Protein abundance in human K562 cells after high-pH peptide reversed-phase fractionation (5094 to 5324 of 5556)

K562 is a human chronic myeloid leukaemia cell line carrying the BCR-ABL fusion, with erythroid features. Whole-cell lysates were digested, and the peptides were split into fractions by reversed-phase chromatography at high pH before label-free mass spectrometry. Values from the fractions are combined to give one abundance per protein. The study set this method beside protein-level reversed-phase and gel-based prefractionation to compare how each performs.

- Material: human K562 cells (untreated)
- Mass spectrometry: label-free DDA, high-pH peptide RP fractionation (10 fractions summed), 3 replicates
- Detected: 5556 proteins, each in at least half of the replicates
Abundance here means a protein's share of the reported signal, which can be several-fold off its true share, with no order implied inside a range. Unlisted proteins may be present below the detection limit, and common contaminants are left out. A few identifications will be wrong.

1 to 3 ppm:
ABCA3 (Phospholipid-transporting ATPase ABCA3); ACTR3B (Actin-related protein 3B); ADAM10 (Disintegrin and metalloproteinase domain-containing protein 10); ADAT3 (Probable inactive tRNA-specific adenosine deaminase-like protein 3); AGO1 (Protein argonaute-1); AGO3 (Protein argonaute-3); AGPAT1 (1-acyl-sn-glycerol-3-phosphate acyltransferase alpha); AKAP17A (A-kinase anchor protein 17A); ALG2 (Alpha-1,3/1,6-mannosyltransferase ALG2); ALKBH6 (Probable RNA/DNA demethylase ALKBH6); ALKBH7 (Alpha-ketoglutarate-dependent dioxygenase alkB homolog 7, mitochondrial); AMFR (E3 ubiquitin-protein ligase AMFR).
AMPD3 (AMP deaminase 3); ANGEL2 (Protein angel homolog 2); ANKRD54 (Ankyrin repeat domain-containing protein 54); AP4M1 (AP-4 complex subunit mu-1); AP4S1 (AP-4 complex subunit sigma-1); APPL1 (DCC-interacting protein 13-alpha); ARFRP1 (ADP-ribosylation factor-related protein 1); ARHGAP25 (Rho GTPase-activating protein 25); ARL5A (ADP-ribosylation factor-like protein 5A); ATE1 (Arginyl-tRNA--protein transferase 1); ATF1 (Cyclic AMP-dependent transcription factor ATF-1); ATG4C (Cysteine protease ATG4C).
ATPAF2 (ATP synthase mitochondrial F1 complex assembly factor 2); BCORL1 (BCL-6 corepressor-like protein 1); BECN1 (Beclin-1); BLOC1S4 (Biogenesis of lysosome-related organelles complex 1 subunit 4); BNIP2 (BCL2/adenovirus E1B 19 kDa protein-interacting protein 2); BOD1 (Biorientation of chromosomes in cell division protein 1); BRAF (Serine/threonine-protein kinase B-raf); BRCA2 (Breast cancer type 2 susceptibility protein); C1orf198 (Uncharacterized protein C1orf198); CARD6 (Caspase recruitment domain-containing protein 6); CASP8AP2 (CASP8-associated protein 2); CCDC106 (Coiled-coil domain-containing protein 106).
CCDC18 (Coiled-coil domain-containing protein 18); CCDC91 (Coiled-coil domain-containing protein 91); CCDC97 (Coiled-coil domain-containing protein 97); CDC37L1 (Hsp90 co-chaperone Cdc37-like 1); CENPX (Centromere protein X); CHD7 (Chromodomain-helicase-DNA-binding protein 7); CMTR2 (Cap-specific mRNA (nucleoside-2'-O-)-methyltransferase 2); CNOT6 (CCR4-NOT transcription complex subunit 6); COMMD7 (COMM domain-containing protein 7); COQ3 (Ubiquinone biosynthesis O-methyltransferase, mitochondrial); COQ9 (Ubiquinone biosynthesis protein COQ9, mitochondrial); COX18 (Cytochrome c oxidase assembly protein COX18, mitochondrial).
CRACR2A (EF-hand calcium-binding domain-containing protein 4B); CST3 (Cystatin-C); CTNNAL1 (Alpha-catulin); DCAF15 (DDB1- and CUL4-associated factor 15); DEPDC1B (DEP domain-containing protein 1B); DESI1 (Desumoylating isopeptidase 1); DNM3 (Dynamin-3); DNMT3B (DNA (cytosine-5)-methyltransferase 3B); DNTTIP1 (Deoxynucleotidyltransferase terminal-interacting protein 1); DR1 (Protein Dr1); DROSHA (Ribonuclease 3); E2F5 (Transcription factor E2F5).
E4F1 (Transcription factor E4F1); ENOSF1 (Mitochondrial enolase superfamily member 1); ENTPD7 (Ectonucleoside triphosphate diphosphohydrolase 7); ERGIC2 (Endoplasmic reticulum-Golgi intermediate compartment protein 2); EXOC3L2 (Exocyst complex component 3-like protein 2); FAM234A (Protein FAM234A); FCGR2A (Low affinity immunoglobulin gamma Fc region receptor II-a); FEZ2 (Fasciculation and elongation protein zeta-2); FHIP2A (FHF complex subunit HOOK interacting protein 2A); FKBP9 (Peptidyl-prolyl cis-trans isomerase FKBP9); FMC1 (Protein FMC1 homolog); FOXP1 (Forkhead box protein P1).
FYB1 (FYN-binding protein 1); GAB2 (GRB2-associated-binding protein 2); GLA (Alpha-galactosidase A); GMEB2 (Glucocorticoid modulatory element-binding protein 2); GNAQ (Guanine nucleotide-binding protein G(q) subunit alpha); GOLPH3L (Golgi phosphoprotein 3-like); GOLT1B (Vesicle transport protein GOT1B); GPAM (Glycerol-3-phosphate acyltransferase 1, mitochondrial); GPBP1L1 (Vasculin-like protein 1); GRB10 (Growth factor receptor-bound protein 10); GRPEL2 (GrpE protein homolog 2, mitochondrial); HAUS3 (HAUS augmin-like complex subunit 3).
HDAC8 (Histone deacetylase 8); HDHD3 (Haloacid dehalogenase-like hydrolase domain-containing protein 3); HJURP (Holliday junction recognition protein); HNRNPA1L2 (Heterogeneous nuclear ribonucleoprotein A1-like 2); HPS5 (BLOC-2 complex member HPS5); HPS6 (BLOC-2 complex member HPS6); HROB (Homologous recombination OB-fold protein); HSCB (Iron-sulfur cluster co-chaperone protein HscB); HSD17B7 (3-keto-steroid reductase/17-beta-hydroxysteroid dehydrogenase 7); HYCC1 (Hyccin); ICAM2 (Intercellular adhesion molecule 2); ICE1 (Little elongation complex subunit 1).
IFI30 (Gamma-interferon-inducible lysosomal thiol reductase); IFRD2 (Interferon-related developmental regulator 2); INO80C (INO80 complex subunit C); INTS15 (Integrator complex subunit 15); JAG2 (Protein jagged-2); JMJD1C (Probable JmjC domain-containing histone demethylation protein 2C); JMJD4 (2-oxoglutarate and iron-dependent oxygenase JMJD4); KANK2 (KN motif and ankyrin repeat domain-containing protein 2); KBTBD2 (Kelch repeat and BTB domain-containing protein 2); KDM5A (Lysine-specific demethylase 5A); KLHL26 (Kelch-like protein 26); KMT2B (Histone-lysine N-methyltransferase 2B).
KPTN (KICSTOR complex protein kaptin); LACTB (Serine beta-lactamase-like protein LACTB, mitochondrial); LDLRAP1 (Low density lipoprotein receptor adapter protein 1); LEMD3 (Inner nuclear membrane protein Man1); LIMS2 (LIM and senescent cell antigen-like-containing domain protein 2); LIN9 (Protein lin-9 homolog); LNPK (Endoplasmic reticulum junction formation protein lunapark); LPCAT2 (Lysophosphatidylcholine acyltransferase 2); LRRC42 (Leucine-rich repeat-containing protein 42); LTO1 (Protein LTO1 homolog); LYSMD2 (LysM and putative peptidoglycan-binding domain-containing protein 2); MACO1 (Macoilin).
MAGEA1 (Melanoma-associated antigen 1); MANBA (Beta-mannosidase); MAP3K1 (Mitogen-activated protein kinase kinase kinase 1); MARCKS (Myristoylated alanine-rich C-kinase substrate); MASTL (Serine/threonine-protein kinase greatwall); MCM8 (DNA helicase MCM8); MED6 (Mediator of RNA polymerase II transcription subunit 6); METTL21A (Protein N-lysine methyltransferase METTL21A); MICU1 (Calcium uptake protein 1, mitochondrial); MOB1A (MOB kinase activator 1A); MOCS3 (Adenylyltransferase and sulfurtransferase MOCS3); MON1A (Vacuolar fusion protein MON1 homolog A).
MPHOSPH9 (M-phase phosphoprotein 9); MRFAP1L2 (MORF4 family associated protein 1 like 2); MRPL52 (Large ribosomal subunit protein mL52); MTMR2 (Phosphatidylinositol-3,5-bisphosphate 3-phosphatase MTMR2); NBR1 (Next to BRCA1 gene 1 protein); NCS1 (Neuronal calcium sensor 1); NDUFAF5 (Arginine-hydroxylase NDUFAF5, mitochondrial); NEFH (Neurofilament heavy polypeptide); NEPRO (Nucleolus and neural progenitor protein); NEU1 (Sialidase-1); NEURL4 (Neuralized-like protein 4); NMT2 (Glycylpeptide N-tetradecanoyltransferase 2).
NPRL3 (GATOR1 complex protein NPRL3); NSD1 (Histone-lysine N-methyltransferase, H3 lysine-36 specific); ODR4 (Protein odr-4 homolog); OXR1 (Oxidation resistance protein 1); PAPOLG (Poly(A) polymerase gamma); PARD3 (Partitioning defective 3 homolog); PDE4DIP (Myomegalin); PDSS1 (All trans-polyprenyl-diphosphate synthase PDSS1); PHIP (PH-interacting protein); PIKFYVE (1-phosphatidylinositol 3-phosphate 5-kinase); PIP4K2B (Phosphatidylinositol 5-phosphate 4-kinase type-2 beta); PKN3 (Serine/threonine-protein kinase N3).
PMS2P11 (Putative postmeiotic segregation increased 2-like protein 11); POMGNT1 (Protein O-linked-mannose beta-1,2-N-acetylglucosaminyltransferase 1); PPCDC (Phosphopantothenoylcysteine decarboxylase); PPM1E (Protein phosphatase 1E); PPP2R2D (Serine/threonine-protein phosphatase 2A 55 kDa regulatory subunit B delta isoform); PPT2 (Lysosomal thioesterase PPT2); PRXL2B (Prostamide/prostaglandin F synthase); PTPMT1 (Phosphatidylglycerophosphatase and protein-tyrosine phosphatase 1); R3HDM4 (R3H domain-containing protein 4); RAB12 (Ras-related protein Rab-12); RAB5B (Ras-related protein Rab-5B); RAD54B (DNA repair and recombination protein RAD54B).
RAPGEF2 (Rap guanine nucleotide exchange factor 2); RASA2 (Ras GTPase-activating protein 2); RBFOX2 (RNA binding protein fox-1 homolog 2); RCHY1 (RING finger and CHY zinc finger domain-containing protein 1); RCOR2 (REST corepressor 2); RIPOR1 (Rho family-interacting cell polarization regulator 1); RLIM (E3 ubiquitin-protein ligase RLIM); RNF149 (E3 ubiquitin-protein ligase RNF149); RRM2B (Ribonucleoside-diphosphate reductase subunit M2 B); RUFY3 (Protein RUFY3); SAPCD2 (Suppressor APC domain-containing protein 2); SENP5 (Sentrin-specific protease 5).
SENP6 (Sentrin-specific protease 6); SH2D2A (SH2 domain-containing protein 2A); SH3BP5 (SH3 domain-binding protein 5); SH3GL3 (Endophilin-A3); SHB (SH2 domain-containing adapter protein B); SIK3 (Serine/threonine-protein kinase SIK3); SIKE1 (Suppressor of IKBKE 1); SIN3B (Paired amphipathic helix protein Sin3b); SIX5 (Homeobox protein SIX5); SKAP2 (Src kinase-associated phosphoprotein 2); SLC25A36 (Solute carrier family 25 member 36); SLC5A3 (Sodium/myo-inositol cotransporter).
SLC7A6 (Y+L amino acid transporter 2); SNTA1 (Alpha-1-syntrophin); SPA17 (Sperm surface protein Sp17); SPHK1 (Sphingosine kinase 1); SSBP4 (Single-stranded DNA-binding protein 4); STING1 (Stimulator of interferon genes protein); STK11IP (Serine/threonine-protein kinase 11-interacting protein); STT3B (Dolichyl-diphosphooligosaccharide--protein glycosyltransferase subunit STT3B); STYX (Serine/threonine/tyrosine-interacting protein); SYF2 (Pre-mRNA-splicing factor SYF2); SYK (Tyrosine-protein kinase SYK); SZRD1 (SUZ RNA-binding domain-containing).
TAF1C (TATA box-binding protein-associated factor RNA polymerase I subunit C); TANGO6 (Transport and Golgi organization protein 6 homolog); TARBP1 (tRNA (guanosine(18)-2'-O)-methyltransferase TARBP1); TBL1X (F-box-like/WD repeat-containing protein TBL1X); TIPIN (TIMELESS-interacting protein); TMED4 (Transmembrane emp24 domain-containing protein 4); TMEM201 (Transmembrane protein 201); TOLLIP (Toll-interacting protein); TOR1A (Torsin-1A); TRAF7 (E3 ubiquitin-protein ligase TRAF7); TRAPPC6B (Trafficking protein particle complex subunit 6B); TRIM41 (E3 ubiquitin-protein ligase TRIM41).
TRIM5 (Tripartite motif-containing protein 5); TTC21B (Tetratricopeptide repeat protein 21B); TUBGCP6 (Gamma-tubulin complex component 6); TWNK (Twinkle mtDNA helicase); TXNL4B (Thioredoxin-like protein 4B); UBE2H (Ubiquitin-conjugating enzyme E2 H); UBE2J1 (Ubiquitin-conjugating enzyme E2 J1); UBOX5 (RING finger protein 37); VEZF1 (Vascular endothelial zinc finger 1); VPS26C (Vacuolar protein sorting-associated protein 26C); WASL (Actin nucleation-promoting factor WASL); WDFY3 (WD repeat and FYVE domain-containing protein 3).
ZNF277 (Zinc finger protein 277); ZNF280A (Zinc finger protein 280A); ZNF691 (Zinc finger protein 691).